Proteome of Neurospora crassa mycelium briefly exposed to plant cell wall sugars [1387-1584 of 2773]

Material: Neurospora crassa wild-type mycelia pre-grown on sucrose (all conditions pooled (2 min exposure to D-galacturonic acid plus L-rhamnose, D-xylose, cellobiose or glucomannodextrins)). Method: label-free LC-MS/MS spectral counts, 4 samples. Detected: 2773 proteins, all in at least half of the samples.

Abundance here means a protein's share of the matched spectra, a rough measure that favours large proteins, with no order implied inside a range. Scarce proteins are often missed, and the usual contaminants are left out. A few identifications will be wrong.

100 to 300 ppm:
Gene,Protein name
aab-1,CCAAT-binding transcription factor subunit AAB-1
ADK2,"GTP:AMP phosphotransferase, mitochondrial"
al-1,Phytoene desaturase
alo-1,"Putative D-arabinono-1,4-lactone oxidase"
arp-4,Actin-related protein 4
asf-1,Histone chaperone asf-1
B2J23.070,Acyl-protein thioesterase 1
B2O8.190,Probable small nuclear ribonucleoprotein F
bli-3,Protein bli-3
bro-1,Vacuolar protein-sorting protein bro-1
ccr4,CCR4-Not complex 3'-5'-exoribonuclease subunit Ccr4
chol-2,Phosphatidyl-N-methylethanolamine N-methyltransferase
ckb-2,Casein kinase II subunit beta-2
COQ6,"Ubiquinone biosynthesis monooxygenase COQ6, mitochondrial"
cyn1,Cyanate hydratase
dbp-10,ATP-dependent RNA helicase dbp-10
dbp-4,ATP-dependent RNA helicase dbp-4
dph-5,Diphthine methyl ester synthase
erv-1,Endoplasmic reticulum vesicle protein 25
gpe-1,tRNA N6-adenosine threonylcarbamoyltransferase
img2,Large ribosomal subunit protein mL49
kyn-2,Kynureninase 2
LSM3,LSM complex subunit LSM3
mak-5,ATP-dependent RNA helicase mak-5
mde-1,Methylthioribulose-1-phosphate dehydratase
met-6,Folylpolyglutamate synthase
mic10,MICOS complex subunit mic10
mig-9,Pyridoxal reductase
mrpl15,Large ribosomal subunit protein mL57
mrpl25,Large ribosomal subunit protein mL59
mrpl28,Large ribosomal subunit protein mL40
mrpl31,Large ribosomal subunit protein mL60
mtp-2,Mitochondrial fission 1 protein
NCU00030,Endonuclease
NCU00072,Uncharacterized protein
NCU00105,60S ribosome subunit biogenesis protein NIP7
NCU00293,NAD(+) diphosphatase
NCU00360,NAD dependent epimerase/dehydratase
NCU00409,prephenate dehydratase
NCU00417,Cell cycle control protein cwf14
NCU00505,Small nuclear ribonucleoprotein Sm D1
NCU00518,MGS207 protein
NCU00536,Homoserine O-acetyltransferase
NCU00553,Rho GTPase activator
NCU00565,"Lipoyl synthase, mitochondrial"
NCU00599,Mito ribosomal protein S22
NCU00602,Siroheme synthase
NCU00687,Pal1-domain-containing protein
NCU00867,Hemerythrin-like domain-containing protein
NCU00905,N-acylethanolamine amidohydrolase
NCU01107,Short-chain dehydrogenase
NCU01121,Uncharacterized protein
NCU01171,DNA replication licensing factor MCM5
NCU01255,dynamin GTPase
NCU01501,peptidyl-tRNA hydrolase
NCU01549,HOOK N-terminal domain-containing protein
NCU01747,Glycerophosphocholine phosphodiesterase Gde1
NCU01857,DEAD/DEAH box RNA helicase
NCU01938,Transcription factor RfeG
NCU02025,Nup53p-like protein
NCU02056,Salicylaldehyde dehydrogenase
NCU02227,Acetylornithine deacetylase
NCU02264,Prefoldin subunit 3
NCU02385,THUMP domain-containing protein
NCU02387,Nuclear import and export protein Msn5
NCU02395,Uroporphyrinogen-III synthase
NCU02399,Uncharacterized protein
NCU02473,Nucleoporin Nup44
NCU02477,Ribosome biogenesis protein Sqt1
NCU02508,Sm protein B
NCU02538,Coatomer subunit zeta
NCU02560,Clavaminate synthase-like protein
NCU02602,DUF1909-domain-containing protein
NCU02687,Replication factor C subunit 2
NCU02705,F1F0 ATP synthase assembly protein Atp10
NCU02736,RRM domain-containing protein
NCU02784,Nascent polypeptide-associated complex subunit alpha-like UBA domain-containing protein
NCU02808,Nucleoporin NSP1
NCU03018,Small nucleolar ribonucleoprotein complex subunit
NCU03101,DUF1750-domain-containing protein
NCU03130,Uncharacterized protein
NCU03155,Mitochondrial pyruvate carrier
NCU03217,MRS7 family protein
NCU03303,TUG ubiquitin-like domain-containing protein
NCU03368,HMA domain-containing protein
NCU03485,Signal recognition particle sec65 subunit
NCU03517,Ski8
NCU03556,Peroxisomal membrane protein Pmp47
NCU03625,Small nuclear ribonucleoprotein Sm D3
NCU03633,Mevalonate kinase
NCU03830,Uncharacterized protein
NCU03961,WD repeat protein
NCU04009,Exosome complex exonuclease Rrp4
NCU04016,Phosphoglycerate mutase
NCU04040,Putative tRNA (cytidine(32)/guanosine(34)-2'-O)-methyltransferase
NCU04073,General negative regulator of transcription subunit 4
NCU04137,Vacuolar protein sorting-associated protein Vps5
NCU04153,tRNA pseudouridine(55) synthase
NCU04273,RNA-binding protein
NCU04276,Uncharacterized protein
NCU04368,Glutathione S-transferase omega-like 2
NCU04503,Ribosome biogenesis protein Ssf2
NCU04513,E2 ubiquitin-conjugating enzyme
NCU04535,Spindle pole body component
NCU04645,"Altered inheritance of mitochondria protein 24, mitochondrial"
NCU04817,Electron transfer protein 1
NCU04823,NADP-dependent alcohol dehydrogenase C
NCU04907,S-adenosyl-L-methionine-dependent methyltransferase
NCU04909,S-adenosyl-L-methionine-dependent methyltransferase
NCU04942,Methionine permease
NCU05219,Uncharacterized protein
NCU05234,GTP-binding protein ryh1
NCU05279,Rhodanese domain-containing protein
NCU05293,Ribosomal RNA-processing protein 8
NCU05338,Uncharacterized protein
NCU05516,Biotin apo-protein ligase
NCU05558,acetyl-CoA C-acyltransferase
NCU05706,Glutathione S-transferase
NCU05778,Iron-sulfur cluster assembly protein
NCU05983,"3,4-dihydroxy-2-butanone 4-phosphate synthase"
NCU06108,UPF0135 protein
NCU06191,Glutathione synthetase
NCU06242,Lectin family integral membrane protein
NCU06333,Translocation protein SEC62
NCU06393,AAA+ ATPase domain-containing protein
NCU06417,Uracil-5-carboxylate decarboxylase
NCU06429,Alpha-actinin
NCU06485,"RNA polymerase I associated factor, A49-like protein"
NCU06649,Nuclear pore complex protein Nup85
NCU06693,Triacylglycerol lipase
NCU06870,serine C-palmitoyltransferase
NCU06941,Prefoldin subunit 6
NCU07012,SH3 domain-containing protein
NCU07393,rRNA maturation protein
NCU07415,Proline iminopeptidase
NCU07435,Chitin biosynthesis protein CHS5
NCU07465,Mitochondrial phosphate carrier protein 2
NCU07467,LCCL domain-containing protein
NCU07494,Ribosome recycling factor domain-containing protein
NCU07546,Multidrug resistance protein MDR
NCU07688,Rho GTPase activator Rga
NCU07904,Short chain dehydrogenase/reductase
NCU07958,"2,4-dienoyl-CoA reductase [(3E)-enoyl-CoA-producing]"
NCU07962,CFEM domain-containing protein
NCU08121,Ribosome biogenesis regulatory protein
NCU08183,Methyltransferase type 11 domain-containing protein
NCU08226,Glycosyltransferase 2-like domain-containing protein
NCU08339,Endosomal P24B protein
NCU08505,DUF866 domain-containing protein
NCU08595,Ribosome production factor 2 homolog
NCU08677,Uncharacterized protein
NCU08794,Mitochondrial pyruvate carrier
NCU08949,DUF1761-domain-containing protein
NCU08993,HEAT repeat containing protein
NCU09012,Multidrug resistance-associated protein 1
NCU09079,"Meiotically up-regulated 72 protein, variant 1"
NCU09138,Peroxisomal dehydratase
NCU09437,U3 small nucleolar RNA-associated protein 22
NCU09488,Protein SDA1
NCU09732,acetyl-CoA C-acetyltransferase
NCU09783,D-isomer specific 2-hydroxyacid dehydrogenase
NCU10258,Transcription factor
NCU11259,SAP domain-containing protein
NCU16757,H/ACA ribonucleoprotein complex subunit
NCU16790,Cell division control protein 73 C-terminal domain-containing protein
NCU16822,Inhibitor I9 domain-containing protein
NCU17030,Heterogeneous nuclear ribonucleoprotein HRP1
ndh-2,NADH-ubiquinone oxidoreductase chain 2
ndh-3,NADH-ubiquinone oxidoreductase chain 3
nnt-1,Protein N-terminal and lysine N-methyltransferase efm7
nop-16,Nucleolar protein 16
nrc-2,Serine/threonine-protein kinase nrc-2
nuo-12,"Acyl carrier protein, mitochondrial"
nuo-12.3,"NADH-ubiquinone oxidoreductase 12 kDa subunit, mitochondrial"
nuo21.3c,"NADH-ubiquinone oxidoreductase 23 kDa subunit, mitochondrial"
PSD2,Phosphatidylserine decarboxylase proenzyme 2
ras-1,Protein ras-1
rcm-1,RCM-1
rna-14,mRNA 3'-end-processing protein rna-14
rpa-3,Replication protein A-3
rpn-10,26S proteasome regulatory subunit S5A
rpn-12,26S proteasome non-ATPase regulatory subunit 8
stk-10,non-specific serine/threonine protein kinase
stk-18,Histone acetylase complex subunit Paf400
stu-1,Protein stu-1
sws2,Small ribosomal subunit protein uS13m
syn-2,Syntaxin 2
ti,Dolichyl-diphosphooligosaccharide--protein glycosyltransferase subunit STT3
tob55,Mitochondrial outer membrane beta-barrel protein Tob55
tom22,Mitochondrial import receptor subunit tom22
trx,Thioredoxin
vib-1,Transcription factor vib-1
vps10,Vacuolar protein sorting/targeting protein 10
vps27,Vacuolar protein sorting-associated protein 27
vsp-1,Sorting nexin mvp1
vsp-3,Vacuolar-sorting protein snf7
vts1,RNA-binding protein VTS1
xr,Xylose reductase